## dxr 1-deoxy-D-xylulose 5-phosphate reductoisomerase, Streptomyces coelicolor

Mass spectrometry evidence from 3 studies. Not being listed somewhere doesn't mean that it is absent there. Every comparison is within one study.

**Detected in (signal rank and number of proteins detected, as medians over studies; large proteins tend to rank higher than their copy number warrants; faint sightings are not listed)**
cultured cells — rank 690 of 2000 (3 studies, 680 to 710)

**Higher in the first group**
strain 2H1I vs wild type [Streptomyces coelicolor colonies grown on SFM agar]: 1.9x (n=3)
strain 8H1B vs wild type [Streptomyces coelicolor colonies grown on SFM agar]: 1.7x (n=3)
strain 9H1A vs wild type [Streptomyces coelicolor colonies grown on SFM agar]: 3.2x (n=3)
strain 9H1B vs wild type [Streptomyces coelicolor colonies grown on SFM agar]: 1.7x (n=3)